**Felis catus PHB2 – Prohibitin**

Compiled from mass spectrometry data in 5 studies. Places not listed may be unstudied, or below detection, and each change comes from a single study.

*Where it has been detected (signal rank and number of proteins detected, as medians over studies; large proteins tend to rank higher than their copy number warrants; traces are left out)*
  oocytes: rank 270 of 3200 (1 study)
  brain: rank 190 of 1300 (1 study)
  renal cortex: rank 460 of 2600 (1 study)
  heart: rank 220 of 530 (1 study)
  renal medulla: rank 490 of 2400 (1 study)
  skeletal muscle: rank 640 of 2100 (1 study)
  connective tissue: rank 1000 of 1800 (1 study)